TGGT1_262380, putative elongation factor Tu, Toxoplasma gondii [A0A125YIN4]

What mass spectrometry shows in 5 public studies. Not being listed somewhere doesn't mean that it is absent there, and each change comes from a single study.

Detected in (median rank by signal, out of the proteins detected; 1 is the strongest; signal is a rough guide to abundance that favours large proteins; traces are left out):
* tachyzoites	rank 420 of 4400 (3 studies, 320 to 480)
* cultured cells	rank 420 of 2600 (1 study)

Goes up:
* Toxoplasma gondii infection vs uninfected [cultured human cells]: quantified only in infected (n=6)